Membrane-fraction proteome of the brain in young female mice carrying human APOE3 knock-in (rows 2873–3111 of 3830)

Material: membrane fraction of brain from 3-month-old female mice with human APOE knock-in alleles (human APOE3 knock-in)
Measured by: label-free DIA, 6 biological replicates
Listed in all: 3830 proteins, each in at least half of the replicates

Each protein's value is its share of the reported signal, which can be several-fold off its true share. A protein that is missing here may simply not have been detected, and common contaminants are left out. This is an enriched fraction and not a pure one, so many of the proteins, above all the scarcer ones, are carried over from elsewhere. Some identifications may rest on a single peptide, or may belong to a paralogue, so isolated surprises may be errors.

| gene name | protein id | name | abundance (ppm) | seen in | annotated in |
| --- | --- | --- | --- | --- | --- |
| Mmgt1 | Q8K273 | ER membrane protein complex subunit 5 | 25 | 6/6 | endoplasmic reticulum and Golgi |
| Hmgb3 | O54879 | High mobility group protein B3 | 25 | 6/6 | nucleus and chromosome |
| Tpr | F6ZDS4 | Nucleoprotein TPR | 25 | 6/6 | nucleus and nuclear pore complex |
| Chrm1 | P12657 | Muscarinic acetylcholine receptor M1 | 25 | 6/6 | cell membrane and postsynaptic cell membrane |
| Ccdc90b | Q8C3X2 | Coiled-coil domain-containing protein 90B, mitochondrial | 25 | 6/6 | mitochondrion |
| Fam13c | Q9DBR2 | Protein FAM13C | 25 | 6/6 |  |
| Kcnip4 | Q6PHZ8 | Kv channel-interacting protein 4 | 25 | 6/6 | cell membrane and cytoplasm |
| Tmcc2 | Q80W04 | Transmembrane and coiled-coil domains protein 2 | 25 | 6/6 | endoplasmic reticulum |
| Cldn12 | Q9ET43 | Claudin-12 | 25 | 6/6 | cell junction and tight junction |
| Smarca4 | Q3TKT4 | SWI/SNF-related matrix-associated actin-dependent regulator of chromatin subfamily A member 4 | 25 | 6/6 | nucleus |
| Psmb7 | P70195 | Proteasome subunit beta type-7 | 25 | 6/6 | cytoplasm and nucleus |
| Rab2b | P59279 | Ras-related protein Rab-2B | 25 | 6/6 | cell membrane and endoplasmic reticulum |
| Hexa | P29416 | Beta-hexosaminidase subunit alpha | 25 | 6/6 | lysosome |
| Abhd11 | Q8K4F5 | sn-1-specific diacylglycerol lipase ABHD11 | 25 | 6/6 | mitochondrion |
| Kpna1 | Q60960 | Importin subunit alpha-5 | 25 | 6/6 | cytoplasm and nucleus |
| Ptpn23 | Q6PB44 | Tyrosine-protein phosphatase non-receptor type 23 | 25 | 6/6 | nucleus and cytoplasm |
| Rabgap1 | A2AWA9 | Rab GTPase-activating protein 1 | 24 | 6/6 | cytoplasm and cytosol |
| Srrt | Q99MR6 | Serrate RNA effector molecule homolog | 24 | 3/6 | nucleus and nucleoplasm |
| Nup210 | Q9QY81 | Nuclear pore membrane glycoprotein 210 | 24 | 6/6 | nucleus and nuclear pore complex |
| Adcy2 | Q80TL1 | Adenylate cyclase type 2 | 24 | 6/6 | membrane and cell membrane |
| Fam98a | Q3TJZ6 | Protein FAM98A | 24 | 6/6 |  |
| Rbm15 | Q0VBL3 | RNA-binding protein 15 | 24 | 3/6 | nucleus and nucleoplasm |
| Rhoc | Q62159 | Rho-related GTP-binding protein RhoC | 24 | 4/6 | cell membrane and cleavage furrow |
| Mast3 | Q3U214 | Microtubule-associated serine/threonine-protein kinase 3 | 24 | 6/6 | cytoplasm |
| Prune2 | Q52KR3 | Protein prune homolog 2 | 24 | 3/6 | cytoplasm |
| Nlgn4l | B0F2B4 | Neuroligin 4-like | 24 | 6/6 | cell membrane and postsynaptic cell membrane |
| Iba57 | Q8CAK1 | Iron-sulfur cluster assembly factor IBA57, mitochondrial | 24 | 6/6 | mitochondrion |
| Sez6l | Q6P1D5 | Seizure 6-like protein | 24 | 6/6 | cell membrane and endoplasmic reticulum |
| Shroom2 | A2ALU4 | Protein Shroom2 | 24 | 6/6 | apical cell membrane and cell junction |
| Fam131b | Q3TY60 | Protein FAM131B | 24 | 6/6 |  |
| Mdga2 | P60755 | MAM domain-containing glycosylphosphatidylinositol anchor protein 2 | 24 | 6/6 | cell membrane |
| Cdv3 | Q4VAA2 | Protein CDV3 | 24 | 6/6 | cytoplasm |
| Mast1 | Q9R1L5 | Microtubule-associated serine/threonine-protein kinase 1 | 24 | 6/6 | cell membrane and cytoplasm |
| Rnf11 | Q9QYK7 | RING finger protein 11 | 24 | 6/6 | early endosome and recycling endosome |
| Sf3b5 | Q923D4 | Splicing factor 3B subunit 5 | 24 | 6/6 | nucleus |
| Cars1 | Q9ER72 | Cysteine--tRNA ligase, cytoplasmic | 24 | 6/6 | cytoplasm |
| Phldb1 | Q6PDH0 | Pleckstrin homology-like domain family B member 1 | 24 | 3/6 |  |
| Eea1 | Q8BL66 | Early endosome antigen 1 | 24 | 6/6 | cytoplasm and early endosome membrane |
| Idi1 | P58044 | Isopentenyl-diphosphate Delta-isomerase 1 | 24 | 6/6 | peroxisome |
| Mrtfb | P59759 | Myocardin-related transcription factor B | 24 | 6/6 | nucleus |
| Gfer | P56213 | FAD-linked sulfhydryl oxidase ALR | 24 | 6/6 | mitochondrion |
| Tiprl | Q8BH58 | TIP41-like protein | 24 | 6/6 | cytoplasm |
| Kcnd3 | Q9Z0V1 | A-type voltage-gated potassium channel KCND3 | 24 | 6/6 | cell membrane and sarcolemma |
| Yars2 | Q8BYL4 | Tyrosine--tRNA ligase, mitochondrial | 24 | 6/6 | mitochondrion |
| Arl3 | Q9WUL7 | ADP-ribosylation factor-like protein 3 | 24 | 3/6 | Golgi and cytoplasm |
| Cldn11 | Q60771 | Claudin-11 | 24 | 6/6 | cell junction and tight junction |
| Tbk1 | Q9WUN2 | Serine/threonine-protein kinase TBK1 | 24 | 6/6 | cytoplasm |
| Srsf4 | Q8VE97 | Serine/arginine-rich splicing factor 4 | 24 | 6/6 | nucleus |
| Copz1 | P61924 | Coatomer subunit zeta-1 | 24 | 6/6 | cytoplasm and Golgi |
| Yif1b | Q9CX30 | Protein YIF1B | 24 | 6/6 | endoplasmic reticulum and Golgi |
| Plaa | P27612 | Phospholipase A-2-activating protein | 24 | 6/6 | nucleus and cytoplasm |
| Stx17 | Q9D0I4 | Syntaxin-17 | 24 | 6/6 | endoplasmic reticulum and smooth endoplasmic reticulum membrane |
| Psmd13 | Q9WVJ2 | 26S proteasome non-ATPase regulatory subunit 13 | 24 | 6/6 |  |
| Sec61a2 | Q9JLR1 | Protein transport protein Sec61 subunit alpha isoform 2 | 24 | 6/6 | endoplasmic reticulum |
| Pithd1 | Q8BWR2 | PITH domain-containing protein 1 | 24 | 6/6 | cytoplasm |
| Prpf31 | Q8CCF0 | U4/U6 small nuclear ribonucleoprotein Prp31 | 24 | 6/6 | nucleus and cajal body |
| Sel1l | Q9Z2G6 | Protein sel-1 homolog 1 | 24 | 6/6 | endoplasmic reticulum |
| Xkr7 | Q5GH64 | XK-related protein 7 | 24 | 6/6 | cell membrane |
| Cnn3 | Q9DAW9 | Calponin-3 | 24 | 6/6 |  |
| Cbln1 | Q9R171 | Cerebellin-1 | 23 | 6/6 | secreted and postsynaptic cell membrane |
| Omp | Q64288 | Olfactory marker protein | 23 | 6/6 | cytoplasm |
| Cpeb3 | Q7TN99 | Cytoplasmic polyadenylation element-binding protein 3 | 23 | 6/6 | cytoplasm and nucleus |
| Btf3l4 | Q9CQH7 | Transcription factor BTF3 homolog 4 | 23 | 6/6 |  |
| Camk1 | Q91YS8 | Calcium/calmodulin-dependent protein kinase type 1 | 23 | 6/6 | cytoplasm and nucleus |
| Tmem19 | Q91W52 | Transmembrane protein 19 | 23 | 6/6 | membrane |
| Pcyt1a | P49586 | Choline-phosphate cytidylyltransferase A | 23 | 3/6 | cytoplasm and cytosol |
| Prdx4 | O08807 | Peroxiredoxin-4 | 23 | 6/6 | cytoplasm and endoplasmic reticulum |
| Ctnna3 | Q65CL1 | Catenin alpha-3 | 23 | 6/6 | cytoplasm and cytoskeleton |
| Chtop | Q9CY57 | Chromatin target of PRMT1 protein | 23 | 6/6 | nucleus and nucleolus |
| Fn1 | P11276 | Fibronectin | 23 | 6/6 | secreted and extracellular space |
| Gnpda2 | Q9CRC9 | Glucosamine-6-phosphate deaminase 2 | 23 | 6/6 | cytoplasm |
| Fah | P35505 | Fumarylacetoacetase | 23 | 6/6 |  |
| Guf1 | Q8C3X4 | Translation factor Guf1, mitochondrial | 23 | 6/6 | mitochondrion |
| Degs1 | O09005 | Sphingolipid delta(4)-desaturase DES1 | 23 | 6/6 | mitochondrion and endoplasmic reticulum |
| Plbd2 | Q3TCN2 | Putative phospholipase B-like 2 | 23 | 6/6 | lysosome |
| Gpat4 | Q8K2C8 | Glycerol-3-phosphate acyltransferase 4 | 23 | 6/6 | endoplasmic reticulum |
| Acap2 | Q6ZQK5 | Arf-GAP with coiled-coil, ANK repeat and PH domain-containing protein 2 | 23 | 3/6 | endosome membrane and cell membrane |
| Pip4p2 | Q9CZX7 | Type 2 phosphatidylinositol 4,5-bisphosphate 4-phosphatase | 23 | 6/6 | late endosome membrane and lysosome |
| Ccdc47 | Q9D024 | PAT complex subunit CCDC47 | 23 | 6/6 | endoplasmic reticulum and rough endoplasmic reticulum membrane |
| Lsm12 | Q9D0R8 | Protein LSM12 | 23 | 6/6 | cytoplasm |
| Pds5b | Q4VA53 | Sister chromatid cohesion protein PDS5 homolog B | 23 | 6/6 | nucleus |
| Kcna3 | P16390 | Potassium voltage-gated channel subfamily A member 3 | 23 | 3/6 | cell membrane |
| Cstf3 | Q99LI7 | Cleavage stimulation factor subunit 3 | 23 | 6/6 | nucleus |
| Cstb | Q62426 | Cystatin-B | 23 | 6/6 | cytoplasm |
| Kazn | Q69ZS8 | Kazrin | 23 | 6/6 | cell junction and nucleus |
| Ctbp2 | P56546 | C-terminal-binding protein 2 | 23 | 3/6 | nucleus and synapse |
| Hectd1 | Q69ZR2 | E3 ubiquitin-protein ligase HECTD1 | 23 | 3/6 |  |
| Pik3r4 | Q8VD65 | Phosphoinositide 3-kinase regulatory subunit 4 | 23 | 6/6 | late endosome and cytoplasmic vesicle |
| Pik3c3 | Q6PF93 | Phosphatidylinositol 3-kinase catalytic subunit type 3 | 23 | 5/6 | midbody and late endosome |
| Rnf170 | Q8CBG9 | E3 ubiquitin-protein ligase RNF170 | 23 | 6/6 | endoplasmic reticulum |
| Eif3m | Q99JX4 | Eukaryotic translation initiation factor 3 subunit M | 23 | 6/6 | cytoplasm |
| Kcnq5 | Q9JK45 | Potassium voltage-gated channel subfamily KQT member 5 | 23 | 3/6 | cell membrane |
| Xpnpep1 | Q6P1B1 | Xaa-Pro aminopeptidase 1 | 23 | 6/6 | cytoplasm and cytosol |
| C2cd5 | Q7TPS5 | C2 domain-containing protein 5 | 23 | 6/6 | cytoplasmic vesicle membrane and cytoplasm |
| Slc7a8 | Q9QXW9 | Large neutral amino acids transporter small subunit 2 | 23 | 6/6 | cell membrane and basolateral cell membrane |
| Wipf3 | P0C7L0 | WAS/WASL-interacting protein family member 3 | 23 | 6/6 | cytoplasm |
| Ptms | Q9D0J8 | Parathymosin | 23 | 5/6 |  |
| Gorasp2 | Q99JX3 | Golgi reassembly-stacking protein 2 | 23 | 6/6 | Golgi and endoplasmic reticulum |
| Kit | P05532 | Mast/stem cell growth factor receptor Kit | 23 | 6/6 | cell membrane and cytoplasm |
| Nedd4 | P46935 | E3 ubiquitin-protein ligase NEDD4 | 23 | 6/6 | cytoplasm and nucleus |
| Mrpl37 | Q921S7 | Large ribosomal subunit protein mL37 | 23 | 6/6 | mitochondrion |
| Agps | Q8C0I1 | Alkyldihydroxyacetonephosphate synthase, peroxisomal | 23 | 6/6 | peroxisome |
| Mrps26 | Q80ZS3 | Small ribosomal subunit protein mS26 | 23 | 6/6 | mitochondrion |
| Vps37c | Q8R105 | Vacuolar protein sorting-associated protein 37C | 23 | 6/6 | late endosome membrane |
| Dnajb12 | Q9QYI4 | DnaJ homolog subfamily B member 12 | 23 | 6/6 | endoplasmic reticulum and nucleus |
| Nup107 | Q8BH74 | Nuclear pore complex protein Nup107 | 23 | 6/6 | nucleus and nuclear pore complex |
| Znf512 | Q69Z99 | Zinc finger protein 512 | 23 | 3/6 | nucleus |
| Col1a2 | Q01149 | Collagen alpha-2(I) chain | 22 | 6/6 | secreted and extracellular space |
| Mpv17 | P19258 | Mitochondrial inner membrane protein Mpv17 | 22 | 6/6 | mitochondrion |
| Prkaa2 | Q8BRK8 | 5'-AMP-activated protein kinase catalytic subunit alpha-2 | 22 | 3/6 | cytoplasm and nucleus |
| Srprb | P47758 | Signal recognition particle receptor subunit beta | 22 | 6/6 | endoplasmic reticulum |
| Edc4 | Q3UJB9 | Enhancer of mRNA-decapping protein 4 | 22 | 6/6 | cytoplasm and p-body |
| Mars2 | Q499X9 | Methionine--tRNA ligase, mitochondrial | 22 | 6/6 | mitochondrion |
| Pank4 | Q80YV4 | 4'-phosphopantetheine phosphatase | 22 | 3/6 | cytoplasm |
| Zfyve1 | Q810J8 | Zinc finger FYVE domain-containing protein 1 | 22 | 6/6 | Golgi and endoplasmic reticulum |
| Slc25a35 | Q5SWT3 | Solute carrier family 25 member 35 | 22 | 6/6 | mitochondrion |
| Hook3 | Q8BUK6 | Protein Hook homolog 3 | 22 | 6/6 | cytoplasm and cytoskeleton |
| Txn2 | P97493 | Thioredoxin, mitochondrial | 22 | 6/6 | mitochondrion |
| Ano8 | Q6PB70 | Anoctamin-8 | 22 | 6/6 | cell membrane |
| Coq6 | Q8R1S0 | Ubiquinone biosynthesis monooxygenase COQ6, mitochondrial | 22 | 6/6 | mitochondrion and Golgi |
| Mios | Q8VE19 | GATOR2 complex protein MIOS | 22 | 6/6 | lysosome |
| Hapln1 | Q9QUP5 | Hyaluronan and proteoglycan link protein 1 | 22 | 6/6 | secreted and extracellular space |
| Ugt8 | Q64676 | 2-hydroxyacylsphingosine 1-beta-galactosyltransferase | 22 | 6/6 | membrane and endoplasmic reticulum |
| Ddx19a | Q61655 | ATP-dependent RNA helicase DDX19A | 22 | 6/6 | cytoplasm and nucleus |
| Npc1 | O35604 | NPC intracellular cholesterol transporter 1 | 22 | 6/6 | late endosome membrane and lysosome |
| Parva | Q9EPC1 | Alpha-parvin | 22 | 6/6 | cell junction and focal adhesion |
| Mta1 | Q8K4B0 | Metastasis-associated protein MTA1 | 22 | 3/6 | nucleus and cytoplasm |
| Abcf1 | Q6P542 | ATP-binding cassette sub-family F member 1 | 22 | 6/6 | cytoplasm and nucleus |
| Gosr2 | O35166 | Golgi SNAP receptor complex member 2 | 22 | 6/6 | Golgi and endoplasmic reticulum |
| Vps50 | Q8CI71 | Syndetin | 22 | 6/6 | recycling endosome and membrane |
| Plrg1 | Q922V4 | Pleiotropic regulator 1 | 22 | 6/6 | nucleus |
| Metap2 | O08663 | Methionine aminopeptidase 2 | 22 | 6/6 | cytoplasm |
| Sec14l2 | Q99J08 | SEC14-like protein 2 | 22 | 3/6 | cytoplasm and nucleus |
| Copg1 | Q9QZE5 | Coatomer subunit gamma-1 | 22 | 6/6 | cytoplasm and cytosol |
| Jph3 | Q9ET77 | Junctophilin-3 | 21 | 6/6 | cell membrane and endoplasmic reticulum |
| Plcb3 | P51432 | 1-phosphatidylinositol 4,5-bisphosphate phosphodiesterase beta-3 | 21 | 6/6 | cytoplasm and membrane |
| Rims4 | P60191 | Regulating synaptic membrane exocytosis protein 4 | 21 | 6/6 | synapse |
| Gart | Q64737 | Trifunctional purine biosynthetic protein adenosine-3 | 21 | 6/6 |  |
| Tcerg1 | Q8CGF7 | Transcription elongation regulator 1 | 21 | 3/6 | nucleus |
| Adprs | Q8CG72 | ADP-ribosylhydrolase ARH3 | 21 | 6/6 | nucleus and cytoplasm |
| Hebp1 | Q9R257 | Heme-binding protein 1 | 21 | 6/6 | cytoplasm |
| Atpaf1 | Q811I0 | ATP synthase mitochondrial F1 complex assembly factor 1 | 21 | 3/6 | mitochondrion |
| Carhsp1 | Q9CR86 | Calcium-regulated heat stable protein 1 | 21 | 6/6 | cytoplasm and p-body |
| Ccar1 | Q8CH18 | Cell division cycle and apoptosis regulator protein 1 | 21 | 6/6 | cytoplasm and perinuclear region |
| Parp1 | P11103 | Poly [ADP-ribose] polymerase 1 | 21 | 6/6 | chromosome and nucleus |
| Abhd3 | Q91ZH7 | Phospholipase ABHD3 | 21 | 3/6 | membrane |
| Trappc10 | Q3TLI0 | Trafficking protein particle complex subunit 10 | 21 | 6/6 | Golgi |
| Ap3m1 | Q9JKC8 | AP-3 complex subunit mu-1 | 21 | 6/6 | Golgi and cytoplasmic vesicle membrane |
| Pitpnc1 | Q8K4R4 | Cytoplasmic phosphatidylinositol transfer protein 1 | 21 | 6/6 | cytoplasm and nucleus |
| Mrpl44 | Q9CY73 | Large ribosomal subunit protein mL44 | 21 | 6/6 | mitochondrion |
| Dnajb1 | Q9QYJ3 | DnaJ homolog subfamily B member 1 | 21 | 6/6 | cytoplasm and nucleus |
| Lmtk2 | Q3TYD6 | Serine/threonine-protein kinase LMTK2 | 21 | 6/6 | membrane |
| Sema4d | O09126 | Semaphorin-4D | 21 | 6/6 | cell membrane |
| Tsr2 | Q8C8T8 | Pre-rRNA-processing protein TSR2 homolog | 21 | 5/6 |  |
| Lsm8 | Q6ZWM4 | U6 snRNA-associated Sm-like protein LSm8 | 21 | 3/6 | nucleus |
| Kifap3 | P70188 | Kinesin-associated protein 3 | 21 | 6/6 |  |
| Grm8 | P47743 | Metabotropic glutamate receptor 8 | 21 | 6/6 | cell membrane |
| Tmem9 | Q9CR23 | Proton-transporting V-type ATPase complex assembly regulator TMEM9 | 21 | 6/6 | lysosome and late endosome membrane |
| Lars2 | Q8VDC0 | Probable leucine--tRNA ligase, mitochondrial | 21 | 3/6 | mitochondrion |
| Cad | B2RQC6 | Multifunctional protein CAD | 21 | 6/6 | cytoplasm and nucleus |
| Mia3 | Q8BI84 | Transport and Golgi organization protein 1 homolog | 21 | 6/6 | endoplasmic reticulum |
| Rragc | Q99K70 | Ras-related GTP-binding protein C | 21 | 6/6 | cytoplasm and nucleus |
| Fam120c | Q8C3F2 | Constitutive coactivator of PPAR-gamma-like protein 2 | 21 | 3/6 |  |
| Ahi1 | Q8K3E5 | Jouberin | 20 | 6/6 | cytoplasm and cytoskeleton |
| Slc25a44 | Q8BGF9 | Solute carrier family 25 member 44 | 20 | 6/6 | mitochondrion |
| Sco2 | Q8VCL2 | Protein SCO2 homolog, mitochondrial | 20 | 6/6 | mitochondrion |
| Lamtor2 | Q9JHS3 | Ragulator complex protein LAMTOR2 | 20 | 6/6 | late endosome membrane and lysosome |
| Baiap3 | Q80TT2 | BAI1-associated protein 3 | 20 | 6/6 | cytoplasm and cytosol |
| Plin3 | Q9DBG5 | Perilipin-3 | 20 | 6/6 | lipid droplet and endosome membrane |
| Setd7 | Q8VHL1 | Histone-lysine N-methyltransferase SETD7 | 20 | 6/6 | nucleus and chromosome |
| Rad23b | P54728 | UV excision repair protein RAD23 homolog B | 20 | 6/6 | nucleus and cytoplasm |
| Rab30 | Q923S9 | Ras-related protein Rab-30 | 20 | 6/6 | membrane and Golgi |
| Map4k3 | Q99JP0 | Mitogen-activated protein kinase kinase kinase kinase 3 | 20 | 6/6 |  |
| Tfip11 | Q9ERA6 | Tuftelin-interacting protein 11 | 20 | 3/6 | cytoplasm and nucleus |
| Washc4 | Q3UMB9 | WASH complex subunit 4 | 20 | 6/6 | early endosome |
| Cyp51a1 | Q8K0C4 | Lanosterol 14-alpha demethylase | 20 | 6/6 | endoplasmic reticulum and microsome membrane |
| Fmr1 | P35922 | Fragile X messenger ribonucleoprotein 1 | 20 | 3/6 | cytoplasm and cytoplasmic ribonucleoprotein granule |
| Ndfip2 | Q91ZP6 | NEDD4 family-interacting protein 2 | 20 | 5/6 | endosome membrane and Golgi |
| Nipa1 | Q8BHK1 | Magnesium transporter NIPA1 | 20 | 6/6 | cell membrane and early endosome |
| Nxf1 | Q99JX7 | Nuclear RNA export factor 1 | 20 | 6/6 | nucleus and nucleoplasm |
| Rdh13 | Q8CEE7 | Retinol dehydrogenase 13 | 20 | 6/6 | mitochondrion |
| Ipo9 | Q91YE6 | Importin-9 | 20 | 6/6 | cytoplasm and nucleus |
| Col18a1 | P39061 | Collagen alpha-1(XVIII) chain | 20 | 6/6 | secreted and extracellular space |
| Wbp11 | Q923D5 | WW domain-binding protein 11 | 20 | 3/6 | nucleus and cytoplasm |
| Arsb | P50429 | Arylsulfatase B | 20 | 3/6 | lysosome and cell surface |
| Mlst8 | Q9DCJ1 | Target of rapamycin complex subunit LST8 | 20 | 6/6 | lysosome and cytoplasm |
| Bckdk | O55028 | Branched-chain alpha-ketoacid dehydrogenase kinase | 20 | 6/6 | mitochondrion |
| Mpz | P27573 | Myelin protein P0 | 20 | 3/6 | cell membrane |
| Aplp1 | Q03157 | Amyloid beta precursor like protein 1 | 20 | 6/6 | cell membrane and cytoplasm |
| Eif6 | O55135 | Eukaryotic translation initiation factor 6 | 20 | 6/6 | cytoplasm and nucleus |
| Ace | P09470 | Angiotensin-converting enzyme | 20 | 6/6 | cell membrane and cytoplasm |
| Sf3b6 | P59708 | Splicing factor 3B subunit 6 | 20 | 6/6 | nucleus |
| Oga | Q9EQQ9 | Protein O-GlcNAcase | 20 | 6/6 | cytoplasm and nucleus |
| Luc7l3 | Q5SUF2 | Luc7-like protein 3 | 20 | 6/6 | nucleus |
| Chrm4 | P32211 | Muscarinic acetylcholine receptor M4 | 20 | 3/6 | cell membrane and postsynaptic cell membrane |
| Mrpl23 | O35972 | Large ribosomal subunit protein uL23m | 19 | 6/6 | mitochondrion |
| Stx8 | O88983 | Syntaxin-8 | 19 | 5/6 | membrane |
| Nubpl | Q9CWD8 | Iron-sulfur cluster transfer protein NUBPL | 19 | 6/6 | mitochondrion |
| Akap10 | O88845 | A-kinase anchor protein 10, mitochondrial | 19 | 6/6 | mitochondrion and membrane |
| Alg5 | Q9DB25 | Dolichyl-phosphate beta-glucosyltransferase | 19 | 3/6 | endoplasmic reticulum |
| Arhgap5 | P97393 | Rho GTPase-activating protein 5 | 19 | 6/6 | cytoplasm and cell membrane |
| Mfsd6 | Q8CBH5 | Major facilitator superfamily domain-containing protein 6 | 19 | 6/6 | membrane |
| Abcb4 | P21440 | Phosphatidylcholine translocator ABCB4 | 19 | 6/6 | cell membrane and apical cell membrane |
| Sar1a | P36536 | Small COPII coat GTPase SAR1A | 19 | 6/6 | endoplasmic reticulum and Golgi |
| Jph4 | Q80WT0 | Junctophilin-4 | 19 | 3/6 | cell membrane and endoplasmic reticulum |
| Elfn1 | Q8C8T7 | Protein ELFN1 | 19 | 6/6 | membrane and cell projection |
| Inf2 | Q0GNC1 | Inverted formin-2 | 19 | 6/6 | cytoplasm and perinuclear region |
| Serpinf1 | P97298 | Pigment epithelium-derived factor | 19 | 3/6 | secreted and melanosome |
| Lama4 | P97927 | Laminin subunit alpha-4 | 19 | 6/6 | secreted and extracellular space |
| Matk | P41242 | Megakaryocyte-associated tyrosine-protein kinase | 19 | 6/6 | cytoplasm and membrane |
| Alad | P10518 | Delta-aminolevulinic acid dehydratase | 19 | 6/6 | cytoplasm and cytosol |
| Hnrnpul1 | Q8VDM6 | Heterogeneous nuclear ribonucleoprotein U-like protein 1 | 19 | 6/6 | nucleus |
| Tpd52l1 | O54818 | Tumor protein D53 | 19 | 6/6 |  |
| Mrps9 | Q9D7N3 | Small ribosomal subunit protein uS9m | 19 | 6/6 | mitochondrion |
| Gabra4 | Q9D6F4 | Gamma-aminobutyric acid receptor subunit alpha-4 | 19 | 6/6 | cell membrane and postsynaptic cell membrane |
| Gspt1 | Q8R050 | Eukaryotic peptide chain release factor GTP-binding subunit ERF3A | 19 | 6/6 |  |
| Aimp2 | Q8R010 | Aminoacyl tRNA synthase complex-interacting multifunctional protein 2 | 19 | 6/6 | cytoplasm and cytosol |
| Yes1 | Q04736 | Tyrosine-protein kinase Yes | 19 | 6/6 | cell membrane and cytoplasm |
| U2af1 | Q9D883 | Splicing factor U2AF 35 kDa subunit | 19 | 6/6 | nucleus |
| Crip2 | Q9DCT8 | Cysteine-rich protein 2 | 19 | 4/6 |  |
| Dnaja4 | Q9JMC3 | DnaJ homolog subfamily A member 4 | 19 | 6/6 | membrane |
| Anp32b | Q9EST5 | Acidic leucine-rich nuclear phosphoprotein 32 family member B | 19 | 6/6 | nucleus |
| Pmm1 | O35621 | Phosphomannomutase 1 | 19 | 6/6 | cytoplasm |
| Pls1 | Q3V0K9 | Plastin-1 | 19 | 6/6 | cytoplasm and cell projection |
| Gatad2b | Q8VHR5 | Transcriptional repressor p66-beta | 19 | 6/6 | nucleus and chromosome |
| Fip1l1 | Q9D824 | Pre-mRNA 3'-end-processing factor FIP1 | 19 | 6/6 | nucleus |
| Rgs12 | Q8CGE9 | Regulator of G-protein signaling 12 | 19 | 6/6 | nucleus and cytoplasm |
| Ptpn1 | P35821 | Tyrosine-protein phosphatase non-receptor type 1 | 19 | 6/6 | endoplasmic reticulum |
| Acox3 | Q9EPL9 | Peroxisomal acyl-coenzyme A oxidase 3 | 19 | 6/6 | peroxisome |
| Mpi | Q924M7 | Mannose-6-phosphate isomerase | 19 | 6/6 | cytoplasm |
| Pnpla6 | Q3TRM4 | Patatin-like phospholipase domain-containing protein 6 | 19 | 6/6 | endoplasmic reticulum |
| Lrrfip2 | Q91WK0 | Leucine-rich repeat flightless-interacting protein 2 | 19 | 6/6 |  |
| Mrps25 | Q9D125 | Small ribosomal subunit protein mS25 | 19 | 6/6 | mitochondrion |
| Gjb1 | P28230 | Gap junction beta-1 protein | 19 | 6/6 | cell membrane and cell junction |
| Plppr3 | Q7TPB0 | Phospholipid phosphatase-related protein type 3 | 19 | 3/6 | membrane |
| Mif | P34884 | Macrophage migration inhibitory factor | 19 | 3/6 | secreted and cytoplasm |
| Tmem167a | Q9CR64 | Protein kish-A | 18 | 6/6 | Golgi |
| Abcb10 | Q9JI39 | ATP-binding cassette sub-family B member 10, mitochondrial | 18 | 5/6 | mitochondrion |
| Itgb2 | P11835 | Integrin beta-2 | 18 | 6/6 | cell membrane and membrane raft |